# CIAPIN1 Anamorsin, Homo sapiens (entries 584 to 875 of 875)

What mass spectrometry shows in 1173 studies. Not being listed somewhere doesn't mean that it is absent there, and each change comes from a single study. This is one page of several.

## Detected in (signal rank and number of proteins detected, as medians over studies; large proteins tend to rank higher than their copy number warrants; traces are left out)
• adrenal medulla [#1600 of 2400 (1 study)]
• HFFF-TERT fibroblasts (Homo sapiens with Vaccinia virus) [#2700 of 6900 (2 studies, 2200 to 3200)]
• NUGC cells [#1600 of 2200 (1 study)]
• alveolar type 2 epithelial cells [#1700 of 2600 (1 study)]
• NCI-H929 cells [#3100 of 8500 (1 study)]
• astrocytes (Homo sapiens with Human immunodeficiency virus 1 with Severe acute respiratory syndrome coronavirus 2) [#2500 of 5600 (1 study)]
• CD8+ T cells [#1700 of 2600 (3 studies, 1000 to 1900)]
• SU.86.86 cells [#3000 of 7900 (1 study)]
• HEK293T cells (Homo sapiens with Severe acute respiratory syndrome coronavirus 2) [#2400 of 5200 (1 study)]
• primary hepatocytes [#2500 of 5400 (2 studies, 2400 to 2500)]
• acute myeloid leukemia cells [#2200 of 4300 (1 study)]
• paraganglioma [#2000 of 3500 (1 study)]
• hepatocyte spheroids [#1900 of 3200 (3 studies, 1900 to 2100)]
• dermal fibroblasts [#2600 of 5700 (8 studies, middle half 1800 to 3200)]
• iPSC-derived macrophages [#2300 of 4500 (4 studies, 2000 to 2800)]
• synovial membrane [#2800 of 7000 (1 study)]
• lentoid bodies [#3200 of 8700 (1 study)]
• TIG-3 cells [#2800 of 6700 (1 study)]
• white matter [#2800 of 6900 (1 study)]
• coronary artery smooth muscle cells [#2000 of 3600 (2 studies, 1900 to 2200)]
• placenta barrier model [#2900 of 7000 (1 study)]
• fibroblasts (Homo sapiens with Murine respirovirus) [#2900 of 7300 (1 study)]
• pancreatic ductal adenocarcinoma xenograft (Homo sapiens with Mus musculus) [#1800 of 2800 (1 study)]
• skin tumor [#2800 of 6500 (1 study)]
• prefrontal cortex [#3200 of 8500 (1 study)]
• oral squamous cell carcinoma [#2300 of 4600 (1 study)]
• MDA-MB-415 cells [#2200 of 4000 (1 study)]
• pancreatic islets [#2400 of 4700 (3 studies, 1800 to 3600)]
• CD3+ T cells [#1900 of 3100 (1 study)]
• circulating osteoprogenitor cells [#1900 of 2900 (1 study)]
• OE19 cells [#2000 of 3200 (1 study)]
• SF188 cells [#1800 of 2800 (1 study)]
• jejunal mucosa [#2800 of 6400 (1 study)]
• C3A cells [#2100 of 3400 (1 study)]
• CHLA-266 cells [#1800 of 2700 (1 study)]
• dental pulp stem cells [#2300 of 4400 (1 study)]
• CD4+ CAR-T cells [#2500 of 5100 (1 study)]
• COR-L24 cells [#3300 of 8500 (1 study)]
• myocardium [#1900 of 2800 (1 study)]
• internal thoracic artery endothelial cells [#2000 of 3000 (1 study)]
• differentiated neurons [#2000 of 3200 (1 study)]
• pancreatic neuroendocrine neoplasm [#3000 of 7000 (1 study)]
• skeletal muscle [#1900 of 2700 (3 studies, 1400 to 2300)]
• lung microvascular endothelial cells [#2400 of 4600 (1 study)]
• HK-2 cells [#2500 of 4600 (2 studies, 2300 to 2600)]
• vertebra [#2700 of 5700 (1 study)]
• brain [#2500 of 4900 (4 studies, 1000 to 2700)]
• aortic valve [#2300 of 3800 (1 study)]
• jejunal enterocytes [#2900 of 6200 (1 study)]
• cardiac microtissue [#2100 of 3300 (1 study)]
• adipose-derived stem cells [#2000 of 3100 (1 study)]
• low-density neutrophils [#2100 of 3200 (1 study)]
• olfactory neuroepithelial cells [#2000 of 2900 (1 study)]
• 92-1 cells [#2000 of 2900 (1 study)]
• OCI cells [#2000 of 2900 (1 study)]
• WaGa cells (Homo sapiens with Merkel cell polyomavirus) [#2400 of 4200 (1 study)]
• PeTa cells [#2300 of 3700 (1 study)]
• kidney cortex [#3000 of 6200 (1 study)]
• D283 Med cells [#3700 of 9600 (1 study)]
• ileum [#2200 of 3500 (1 study)]
• MKL-1 cells (Homo sapiens with Merkel cell polyomavirus) [#2400 of 3900 (1 study)]
• adrenal gland [#3200 of 6900 (2 studies, 2900 to 3400)]
• retinal pigment epithelium [#3200 of 7100 (1 study)]
• AML blasts [#2900 of 5800 (2 studies, 2700 to 3100)]
• intestinal organoid monolayers (Homo sapiens with microbial community) [#3000 of 6300 (1 study)]
• articular chondrocytes [#3200 of 7200 (1 study)]
• cerebellum [#2300 of 3800 (1 study)]
• interventricular septum [#2800 of 5400 (1 study)]
• 451Lu cells [#2400 of 4000 (1 study)]
• nasal epithelium ALI culture [#2500 of 4300 (1 study)]
• nasal epithelium ALI culture (Homo sapiens with Severe acute respiratory syndrome coronavirus 2) [#2500 of 4300 (1 study)]
• differentiated neural progenitor cells [#3000 of 5900 (1 study)]
• cartilage chondrocytes [#2200 of 3100 (1 study)]
• peripheral blood leukemia cells [#3000 of 5600 (3 studies, 2600 to 3600)]
• hepatocytes [#2500 of 4100 (3 studies, 2200 to 2700)]
• pancreas [#3200 of 6300 (2 studies, 2800 to 3500)]
• liver [#2900 of 5400 (10 studies, middle half 2500 to 3000)]
• hippocampus [#2600 of 4200 (3 studies, 1300 to 3200)]
• HLE-B3 cells [#2800 of 4600 (1 study)]
• NCI-H660 cells [#3900 of 9500 (1 study)]
• H4 cells [#2900 of 5100 (1 study)]
• exocrine pancreas [#3100 of 5800 (2 studies, 2700 to 3600)]
• honeycomb cyst airway [#2400 of 3500 (1 study)]
• soleus muscle [#2800 of 4700 (2 studies, 1700 to 3900)]
• VCaP cells [#3300 of 6300 (2 studies, 3000 to 3500)]
• stratum corneum [#2500 of 3500 (1 study)]
• frontal cortex [#2600 of 3900 (4 studies, 2000 to 4200)]
• entorhinal cortex [#2900 of 4800 (1 study)]
• proximal tubular epithelial cells [#3300 of 6400 (1 study)]
• bile duct [#2900 of 4600 (1 study)]
• HFF-1 cells (Homo sapiens with Human betaherpesvirus 5) [#3000 of 5100 (1 study)]
• endometrium [#2700 of 4000 (1 study)]
• perirhinal cortex [#3000 of 4900 (1 study)]
• HSMM-C3 cells [#2800 of 4100 (1 study)]
• patient-derived tumoroids [#3600 of 6600 (1 study)]
• vertebra bone marrow [#3200 of 5400 (1 study)]
• CD8+ CAR-T cells [#3500 of 6400 (1 study)]
• hepatic stellate cells [#3600 of 6400 (1 study)]
• Hs 578T cells [#3300 of 5600 (2 studies, 2600 to 4000)]
• high-grade glioma [#3000 of 4600 (1 study)]
• pelvis [#3300 of 5400 (1 study)]
• iPSC-derived endothelial cells [#3700 of 6700 (1 study)]
• OV231 cells [#3800 of 7200 (1 study)]
• THP-1 macrophages (Homo sapiens with Vaccinia virus) [#3900 of 7200 (1 study)]
• dentate gyrus [#3200 of 4900 (1 study)]
• induced hepatocytes [#3600 of 5900 (1 study)]
• CA1 region of hippocampus [#3500 of 5300 (1 study)]
• skull [#3400 of 5100 (1 study)]
• valve interstitial cells [#4200 of 7600 (1 study)]
• PEO1 cells [#4000 of 6300 (1 study)]
• HCCLM3 cells [#3900 of 5800 (1 study)]
• peripheral blood AML blasts [#3800 of 5500 (1 study)]
• cultured adipocytes [#4100 of 6000 (1 study)]
• metastatic pancreatic ductal adenocarcinoma tumor [#4600 of 7000 (1 study)]

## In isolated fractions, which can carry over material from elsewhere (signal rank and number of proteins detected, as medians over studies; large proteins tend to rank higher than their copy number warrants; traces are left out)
• HEK293 cells, culture medium [#430 of 2500 (1 study)]
• HEK293 cells, cytosol [#630 of 3500 (1 study)]
• iPSC-derived cardiomyocytes, culture medium [#430 of 1500 (1 study)]
• HEK293F cells, cytosol [#610 of 2900 (1 study)]
• HEK293F cells, cytoplasm [#860 of 5700 (1 study)]
• IMR-90 cells, soluble fraction [#980 of 7100 (1 study)]
• PANC-1 cells, culture medium [#620 of 2800 (1 study)]
• HEK293 cells, soluble fraction [#830 of 4300 (1 study)]
• BLaER1 cells, chromatin [#880 of 4800 (1 study)]
• MIA PaCa-2 cells, culture medium [#660 of 2600 (2 studies, 600 to 720)]
• K562 cells, NP-40-soluble fraction [#960 of 5400 (1 study)]
• neuroblastoma xenograft, plasma membrane [#880 of 4400 (1 study)]
• iPSC-derived motor neurons, synaptosomes [#760 of 3300 (1 study)]
• HBEC34-KT cells, culture medium [#950 of 5000 (1 study)]
• fibroblasts, cytosol (Homo sapiens with Murine respirovirus) [#1100 of 5900 (1 study)]
• naive pluripotent stem cells, chromatin [#1100 of 5600 (1 study)]
• HEK293T cells, REEP5-positive ER membrane vesicles [#930 of 3700 (1 study)]
• fibroblasts, cytosol [#1200 of 6100 (1 study)]
• NGP cells, plasma membrane [#1200 of 5500 (1 study)]
• HCT116 cells, cytoplasm [#950 of 3200 (1 study)]
• MDA-MB-231 cells, cytosol [#1100 of 4200 (1 study)]
• kidney organoids, cellular fraction [#1200 of 4100 (1 study)]
• Jurkat cells, extracellular vesicles [#1300 of 4600 (1 study)]
• cerebral cortex, synaptoneurosomes [#1500 of 5400 (1 study)]
• LS1034 cells, culture medium [#1600 of 5700 (1 study)]
• engineered vascular tissue, soluble extract [#2100 of 8100 (1 study)]

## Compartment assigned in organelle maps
• cytosol [U2OS cells, Flp-In 293 cells, HEK293 cells, SGBS preadipocytes, THP-1 cells, iNeurons, CFBE41o- cells, A549 cells]

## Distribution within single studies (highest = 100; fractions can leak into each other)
• haematopoietic and lymphoid cancer cell lines 100, autonomic ganglia cancer cell lines 64, skin cancer cell lines 53, large intestine cancer cell lines 47, down to thyroid cancer cells 23
• SK-BR-3 cells 100, HCC1954 cells 85, HCC1937 cells 81, LCC2 cells 78, down to HCC1569 cells 46
• liver sinusoidal endothelial cells 100, hepatic stellate cells 35, Kupffer cells 22, hepatocytes 6
• induced pluripotent stem cells 100, embryoid bodies 100, foreskin fibroblasts 56
• HEL92.1.7 cells 100, SKM-1 cells 83, KG-1 cells 77, PLB-985 cells 74, down to ML-2 cells 40
• A375 cells 100, SK-MEL-3 cells 99, SK-MEL-1 cells 88, SH-4 cells 72, down to RPMI-7951 cells 47
• TT cells 100, KYSE-270 cells 51, SU.86.86 cells 40, COR-L24 cells 36
• 2102Ep cells 100, embryonic stem cells 74
• HLE cells 100, SNU-182 cells 54, HuH-1 cells 46, HLF cells 45, down to Hep3B cells 32
• NCI-H2030 cells 100, SK-MEL-147 cells 72, NCI-H1975 cells 68, Jurkat cells 61, down to MCF7 cells 30
• MIA PaCa-2 cells 100, PANC-1 cells 67, SW1990 cells 51, Panc 10.05 cells 49, down to HPAC cells 30
• HLE cells 100, PH5CM-LTb1 cells 64, PH5CH-LTm cells 62, SNU-182 cells 54, down to Hep3B cells 32
• PANC-1 cells 100, PANC-1 and stellate cell co-culture 86, pancreatic stellate cells 42
• IGROV1 cells 100, A2780 cells 77, SK-OV-3 cells 77, JHOC-5 cells 73, down to OVSAHO cells 41
• fractions of neural stem cells: cytosol 100, whole 100, nucleus 26
• fractions of HEK293T cells: REEP5-positive ER membrane vesicles 100, whole 45, microsomes 42

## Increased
• adrenocortical tumour vs normal adrenal tissue, in adrenal gland tissue from children: 1.7× (n=32)
• SARS-CoV-2 infection vs mock, in primary human brain astrocytes cultured from healthy cortical tissue: 1.3× (n=3)
• EBV infection (2 days) vs uninfected, in primary B cells isolated from human peripheral blood and cultured: 1.6× (n=3)
• EBV infection (4 days) vs uninfected, in primary B cells isolated from human peripheral blood and cultured: 1.6× (n=3)
• EBV infection (7 days) vs uninfected, in primary B cells isolated from human peripheral blood and cultured: 1.5× (n=3)
• EBV infection (14 days) vs uninfected, in primary B cells isolated from human peripheral blood and cultured: 1.5× (n=3)
• SARS-CoV-2 infection (24 h) vs mock, in human Calu-3 cells: 1.4× (n=3)
• conversion into adipocyte-like cells vs non-converted fibroblasts, in normal human dermal fibroblasts cultured in vitro: 1.8× (n=6)
• rosiglitazone vs solvent control, in adipocytes differentiated in culture from stromal vascular fraction cells of human subcutaneous adipose tissue: 1.8× (n=7)
• HCMV infection (48 h) vs mock, in wild-type cells, in human HFF-1 foreskin fibroblasts: 1.6× (n=4)
• 25 µM mitragynine (24 h) vs DMSO vehicle, in human HT-29 colorectal adenocarcinoma cells: 1.9× (n=5)
• 50 µM mitragynine (24 h) vs DMSO vehicle, in human HT-29 colorectal adenocarcinoma cells: 2× (n=5)
• iPSC 201B7 vs parental dermal fibroblasts, in human induced pluripotent stem cells 201B7 vs human dermal fibroblasts HDF1388 in culture: 3.1× (n=3)
• chronic BRAF-inhibitor resistant vs parental, both DMSO-treated, in human K029A melanoma cells: 1.9× (n=3)
• ATP6V1E1 knockdown vs non-targeting control, in lysosomes isolated by Lyso-IP from human K562 CRISPRi cells (total lysosomal extract): 1.3× (n=3)
• liver metastasis vs normal adjacent colon mucosa, in liver tissue of patients with metastatic colorectal cancer vs colon tissue of patients with metastatic colorectal cancer: 2.2× (n=4)
• tamoxifen-resistant (TAMR) vs parental, both serum-starved and unstimulated, in human MCF7 breast cancer cells: 1.8× (n=3)
• tamoxifen-resistant (TAMR) cells with 4-hydroxytamoxifen vs parental cells in normal medium, in human MCF7 breast cancer cells: 1.6× (n=3)
• cisplatin-resistant vs cisplatin-sensitive, in human MDA-MB-231 triple-negative breast cancer cells: 1.7× (n=3)
• palbociclib (7 days) vs DMSO, in serum-free culture medium of human MDA-MB-231 breast cancer cells: 1.4× (n=3)
• 48 h after enzymatic dissociation vs undissociated monolayer, in human induced pluripotent stem cell-derived retinal pigment epithelium monolayers: 1.3× (n=3)
• palbociclib alone (enlarged) vs palbociclib plus Torin1 for 6 days, in human RPE1 cells arrested in G1 with palbociclib: 1.4× (n=3)

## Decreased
• PeS-9 (4 µM, 48 h) vs DMSO vehicle, in human 22Rv1 prostate cancer cells: 1.5× (n=3)
• c9+FTLD-TDP vs healthy control, in brain tissue from human donors: 2.8× (n=10)
• cortical organoids (IDMA medium) vs undifferentiated iPSCs, in 10-week cortical organoids differentiated from human induced pluripotent stem cells vs human induced pluripotent stem cells (UCLiOO017-A-1 line): 1.6× (n=3)
• cortical organoids (BrainPhys medium) vs undifferentiated iPSCs, in 10-week cortical organoids differentiated from human induced pluripotent stem cells vs human induced pluripotent stem cells (UCLiOO017-A-1 line): 2.1× (n=3)
• 30 days of differentiation vs undifferentiated stem cells, in human neocortex-derived neuroepithelial stem cell cultures: 3.6× (n=3)
• 60 days of differentiation vs undifferentiated stem cells, in human neocortex-derived neuroepithelial stem cell cultures: 15× (n=3)
• 90 days of differentiation vs undifferentiated stem cells, in human neocortex-derived neuroepithelial stem cell cultures: 5.7× (n=3)
• 120 days of differentiation vs undifferentiated stem cells, in human neocortex-derived neuroepithelial stem cell cultures: 7× (n=2)
• MRPS27 knockout vs wild type, in human HEK293 cells: 1.7× (n=4)
• COX6B1 knockout vs wild type, in human HEK293 cells: 1.6× (n=3)
• ATP5F1B knockout vs wild type, in human HEK293 cells: 1.9× (n=3)
• cPDS vs untreated, in human HEK293T cells: 1.6× (n=5)
• MG132 vs DMSO in complete medium, in human HEK293T cells: 1.6× (n=4)
• day 11 vs day 7 of culture, in human hematopoietic stem cells cultured ex vivo: 2.3× (n=4)
• day 20 of HC3X differentiation vs day 0 undifferentiated, in human induced pluripotent stem cells undergoing hepatogenic differentiation: 2.9× (n=4)
• narciclasine (24 h) vs DMSO, in human HMC3 microglial cells: 1.6× (n=3)
• miR-940 overexpression vs control pre-miR transfection, in human HT-1080 fibrosarcoma cells: 1.9× (n=4)
• day 7 vs day 0 of differentiation, in human imBMEP-A immortalized bone marrow erythroid progenitor cells: 2.5× (n=8)
• induced hepatocytes vs iPSCs, both control, in induced hepatocytes differentiated from human iPSCs in culture vs human induced pluripotent stem cells: 1.6× (n=5)
• Ngn2-induced neurons (18 days) vs hiPSCs, in human hiPSC-derived Ngn2-induced neurons vs human hiPSCs: 2.7× (n=2)
• day 5 vs day 3 of doxycycline-induced NGN3 differentiation, in human NGN3-inducible iPSC-derived neurons (NGN3m line) differentiated in culture: 1.9× (n=3)
• day 7 of differentiation vs day 0 iPSCs, in human Ff-I01 iPSCs differentiated into hepatocyte-like cells in 2D culture: 1.9× (n=3)
• day 9 of differentiation vs day 0 iPSCs, in human Ff-I01 iPSCs differentiated into hepatocyte-like cells in 2D culture: 1.8× (n=3)
• day 11 of differentiation vs day 0 iPSCs, in human Ff-I01 iPSCs differentiated into hepatocyte-like cells in 2D culture: 2.2× (n=3)
• day 13 of differentiation vs day 0 iPSCs, in human Ff-I01 iPSCs differentiated into hepatocyte-like cells in 2D culture: 2.3× (n=3); this study has 2 more such comparisons
• compound T (48 h) vs DMSO, in human LNCaP cells: 1.5× (n=3)
• M1 macrophages vs monocytes, in monocyte-derived myeloid cells from healthy human blood donors vs monocytes from healthy human blood donors: 1.9× (n=3)
• STARD7 shRNA knockdown vs control shRNA, in human MCF7 breast cancer cells: 2.1× (n=3)
• TR-57 (150 nM, 48 h) vs DMSO vehicle, in human MDA-MB-231 triple-negative breast cancer cells: 1.5× (n=11)
• MDA-MB-231 triple-negative breast cancer cells vs non-tumorigenic MCF-10A cells, in human MDA-MB-231 breast cancer cells vs human MCF-10A breast epithelial cells: 1.8× (n=9)
• 100 nM crenolanib vs DMSO control, in human MOLM-14 acute myeloid leukemia cells: 1.4× (n=3)
• PC3 prostate cancer cells vs benign RWPE-1 cells, both in MEM, in human PC3 prostate cancer cells vs human RWPE-1 benign prostate epithelial cells: 2.3× (n=3)
• day 3 vs day 0 of neuronal induction, 2D culture, in human ReNcell neural stem cells differentiated into neurons: 1.6× (n=2)
• day 8 vs day 0 of neuronal induction, 2D culture, in human ReNcell neural stem cells differentiated into neurons: 2.2× (n=2)
• day 18 vs day 0 of neuronal induction, 2D culture, in human ReNcell neural stem cells differentiated into neurons: 2× (n=2)
• day 3 vs day 0 of neuronal induction, 3D culture, in human ReNcell neural stem cells differentiated into neurons: 1.7× (n=2); this study has 2 more such comparisons
• 10 µM TBBPA vs DMSO (8 days), in in vitro differentiated human SGBS adipocytes: 2× (n=4)
• 10 µM TCBPA vs DMSO (8 days), in in vitro differentiated human SGBS adipocytes: 1.8× (n=4)
• retinoic acid in 10% FBS for 6 days vs undifferentiated, in human SH-SY5Y neuroblastoma cells: 2× (n=3)
• retinoic acid then retinoic acid plus TPA in 10% FBS for 6 days vs undifferentiated, in human SH-SY5Y neuroblastoma cells: 1.7× (n=3)
• retinoic acid in 3% FBS for 6 days vs undifferentiated, in human SH-SY5Y neuroblastoma cells: 1.6× (n=3)
• 2 days after wounding vs 1 day after wounding, in full-thickness skin biopsies from leg wounds of healthy older adults: 1.9× (n=14)
• FB23-2 (8 µM, 24 h) vs DMSO, in patient-derived SU-DIPGXIII diffuse midline glioma cells: 1.6× (n=3)
• oxaliplatin vs untreated, both with scramble siRNA, in human SW620 colorectal cancer cells: 3.5× (n=3)
• chronic vs acute stimulation at day 6, in in vitro stimulated primary human T cells: 1.7× (n=3)
• Semliki Forest virus infection vs mock, in human THP-1 cells: 1.9× (n=4)
• PMA-differentiated M0 macrophages vs undifferentiated THP-1 monocytes, in PMA-differentiated human THP-1 macrophages vs human THP-1 cells: 1.6× (n=3)

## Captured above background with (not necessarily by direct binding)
• BirA*-METTL3 (N-terminal) pull-down vs NLS-BirA*, in streptavidin BioID pull-downs from human HEK293 T-REx Flp-In cells: 2.7× (n=4)
• anti-FLAG (FLAG-TCF7L1) pull-down vs IgG control, in chromatin immunoprecipitates from doxycycline-induced human H9-TCF7L1 embryonic stem cells: quantified only in FLAG-TCF7L1 (n=3)
• GFP-FIP200 pull-down vs GFP alone, complete medium, in GFP-Trap pull-downs from doxycycline-induced human Flp-In T-REx 293 cells: 4.8× (n=3)
• APEX2-CFTR WT pull-down vs non-transfected cells, in streptavidin pull-downs of biotinylated proteins from human HEK293 cells: quantified only in APEX2-CFTR WT (n=3)
• GFP-NRBP1 pull-down vs wild-type cells (no GFP), untreated, in anti-GFP pull-downs from human HEK293 cells: quantified only in GFP-NRBP1 untreated (n=5, technical repeats)
• 1 uM Rabazi probe vs 1 uM rabeprazole without azide, in probe-labelling pull-downs from human HEK293 MSR cells: 2.3× (n=3)
• 10 uM Rabazi probe vs 10 uM rabeprazole without azide, in probe-labelling pull-downs from human HEK293 MSR cells: 15× (n=3)
• APEX2-HspB2 with equimolar HspB3 vs APEX2-NLS control, in streptavidin pull-downs of biotinylated proteins from human HEK293T cells: 3× (n=2)
• Af1521 beads vs empty beads, with wild-type PARP14 expressed, in Af1521 macrodomain pull-downs from human HEK293T cells expressing YFP-PARP14 vs empty control-bead pull-downs from human HEK293T cells expressing YFP-PARP14: 2.3× (n=5, technical repeats)
• Af1521 beads vs empty beads, with macrodomain 1 mutant PARP14 expressed, in Af1521 macrodomain pull-downs from human HEK293T cells expressing YFP-PARP14 vs empty control-bead pull-downs from human HEK293T cells expressing YFP-PARP14: 2.1× (n=5, technical repeats)
• NDP52 IP vs control IP, both irradiated, in human Group 3 medulloblastoma cells: 3× (n=3)
• STAT2-TurboID vs TurboID-GFP, no IFN-α2, in streptavidin pull-downs of biotinylated proteins from human MRC-5/hTERT lung fibroblasts expressing TurboID fusions: 16× (n=3)
• BirA-KINDLIN3 vs wild type, both with biotin, in streptavidin pull-downs from human NB4 promyelocytic leukemia cells differentiated with ATRA for 7 days: quantified only in BirA-KINDLIN3 + biotin (n=3)
• APEX2-CCNF biotinylation with biotin-phenol vs without biotin-phenol, in streptavidin pull-downs from human SH-SY5Y cells stably expressing myc-APEX2-CCNF: quantified only in with biotin-phenol (n=3)
• GFP-VPS4a pull-down vs GFP control pull-down, in anti-GFP pull-downs from human U2OS cells: 3.1× (n=3)
• TurboID-TAp53β pull-down vs TurboID alone, in streptavidin pull-downs from human U2OS Flp-In T-REx cells expressing TurboID fusions, induced with tetracycline for 24 h: quantified only in TAp53β (n=3)
• TurboID-Δ133p53α pull-down vs TurboID alone, in streptavidin pull-downs from human U2OS Flp-In T-REx cells expressing TurboID fusions, induced with tetracycline for 24 h: quantified only in Δ133p53α (n=3)
• TurboID-Δ133p53β pull-down vs TurboID alone, in streptavidin pull-downs from human U2OS Flp-In T-REx cells expressing TurboID fusions, induced with tetracycline for 24 h: quantified only in Δ133p53β (n=3)
• TurboID-Δ40p53α pull-down vs TurboID alone, in streptavidin pull-downs from human U2OS Flp-In T-REx cells expressing TurboID fusions, induced with tetracycline for 24 h: quantified only in Δ40p53α (n=3)

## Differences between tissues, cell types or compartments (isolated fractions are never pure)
• embryonal carcinoma cells vs foreskin fibroblasts, in Homo sapiens: quantified only in EC cells (n=3)
• nucleus vs cytosol, resting cells, in Homo sapiens CD4+ T cells: 3.5× lower (n=3)
• membrane/organelle fraction vs cytosol, resting cells, in Homo sapiens CD4+ T cells: 2.9× lower (n=3)
• isolated cerebral vessels vs bulk cortical tissue, in cortical brain tissue of healthy adult humans: 4.3× lower (n=4)
• nucleus vs cytoplasm in mock-infected cells, in Homo sapiens cultured cells: 20× lower (n=4)
• embryonic stem cells vs foreskin fibroblasts, in Homo sapiens: quantified only in hESCs (n=3)
• fibroblasts vs iPSCs, in Homo sapiens: 1.8× lower (n=3)
• foreskin fibroblasts vs H9 embryonic stem cells, in Homo sapiens: 1.4× lower (n=3)
• foreskin fibroblasts vs HS980 embryonic stem cells, in Homo sapiens: 1.5× lower (n=3)
• nuclear fraction vs cytoplasmic fraction, in Homo sapiens HEK293F cells: 4.7× lower (n=4)
• microsomes vs cell lysate, in human HEK293T cells expressing cleavable epitope-tagged SEC61b: 1.6× lower (n=3)
• hepatic stellate cells vs hepatocytes, in Homo sapiens: 5.5× higher (n=3)
• Huh-7 Lunet hepatoma cells vs HEK293 cells, in Homo sapiens: 3× lower (n=4)
• HUVECs vs iPSCs, in Homo sapiens: 2.3× higher (n=3)
• liver sinusoidal endothelial cells vs hepatocytes, in Homo sapiens: 17× higher (n=3)
• MCF-7 vs HEK293 cells, in Homo sapiens: 2.4× lower (n=3)
• nucleus vs whole cell input, in human neural stem cells: 3.1× lower (n=4)
• nucleus vs cytosol, in human neural stem cells: 3.6× lower (n=4)
• hSYN1::dTomato+ neurons vs SOX2::EGFP+ progenitors at day 40, in Homo sapiens: 1.3× lower (n=3)
• ductal organoids vs exocrine tissue, in Homo sapiens: 3× higher (n=2)
• PC3 vs 22RV1 cells, both vehicle controls in full medium, in Homo sapiens: 2.8× lower (n=2)
• large extracellular vesicles vs cell lysate, in human SW620 colorectal cancer cells: 2.1× lower (n=3)
• small membrane-bound remnants vs cell lysate, in human SW620 colorectal cancer cells: 2× lower (n=3)
• extracellular vesicles vs whole cell lysate, in Homo sapiens trophectoderm stem cells: 1.5× lower (n=6)

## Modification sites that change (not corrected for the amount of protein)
• K96 acetylation (Q6FI81): HDAC3 knockout with catalytically inactive HDAC3 vs wild type, in human HAP1 cells: 1.3× lower (n=3)
• S170 phosphorylation (Q6FI81): USP7 inhibitor (4 h) vs untreated, in human retinal pigment epithelial cells: 1.4× higher (n=2)
• S170 phosphorylation (Q6FI81): okadaic acid vs untreated, in human retinal pigment epithelial cells: 2.4× higher (n=3)
• S177 phosphorylation (Q6FI81): USP7 inhibitor (2 h) vs untreated, in human retinal pigment epithelial cells: 2.5× higher (n=3)
• S177 phosphorylation (Q6FI81): USP7 inhibitor (4 h) vs untreated, in human retinal pigment epithelial cells: 2.5× higher (n=2)
• S177 phosphorylation (Q6FI81): okadaic acid vs untreated, in human retinal pigment epithelial cells: 2.3× higher (n=3)
• S182 and/or S185 phosphorylation (Q6FI81): 2 µM rosiglitazone vs solvent control, in differentiated human SGBS adipocytes at day 12: 1.6× higher (n=4)
• S183 phosphorylation (Q6FI81): 30 min anti-IgM stimulation vs unstimulated, both with DMSO solvent, in human BL-2 Burkitt lymphoma cells: 1.3× lower (n=2)
• S183 phosphorylation (Q6FI81): activation for 6 h vs unstimulated, in human Jurkat T cells: 1.8× lower (n=3)
• S183 phosphorylation (Q6FI81): MRTX1257 (24 h) vs DMSO, in human MIA PaCa-2 pancreatic cancer cells: 1.6× lower (n=4)
• S183 phosphorylation (Q6FI81): SCF (30 min) vs untreated, in human skin-derived mast cells cultured from skin: 2.1× lower (n=3)
• S183 phosphorylation (Q6FI81): SCF (30 min) vs untreated, in human skin-derived mast cells cultured from foreskin tissue: 2.1× lower (n=3)
• S183 phosphorylation (Q6FI81): LB-100 (4 µM, 12 h) vs untreated, in human SW-480 colorectal adenocarcinoma cells: 1.8× higher (n=4)
• S183 phosphorylation (Q6FI81): MRTX1257 (72 h) vs DMSO, in human SW837 colorectal cancer cells: 1.4× lower (n=4)
• S185 phosphorylation (Q6FI81): 30 min anti-IgM stimulation vs unstimulated, both with DMSO solvent, in human BL-2 Burkitt lymphoma cells: 1.4× higher (n=2)
• S215 phosphorylation (Q6FI81): 2 µM rosiglitazone vs solvent control, in differentiated human SGBS adipocytes at day 12: 10× higher (n=4)
• S262 phosphorylation (Q6FI81): vvDD-IL2 vaccinia virus infection vs mock, in human PANC-1 pancreatic carcinoma cells: 1.4× higher (n=4)
• S305 phosphorylation (Q6FI81): 10% serum (10 min) vs untreated, in human HaCaT cells: 2.2× lower (n=4)
• S305 phosphorylation (Q6FI81): 10% serum (10 min) vs untreated, in human ML-1 cells: 2.9× lower (n=4)
• T136 phosphorylation (Q6FI81): 10% serum (10 min) vs untreated, in human BT-474 cells: 2.6× higher (n=4)
• T136 phosphorylation (Q6FI81): 10% serum (10 min) vs untreated, in human ML-1 cells: 2.6× lower (n=4)
• T136 phosphorylation (Q6FI81): 18 nM carfilzomib (24 h) vs DMSO, in human MM.1S multiple myeloma cells: 37× higher (n=3)
• T136 phosphorylation (Q6FI81): 8 days vs 0 min of differentiation, in human pluripotent stem cells differentiating into cerebral organoids: 2.1× higher (n=4)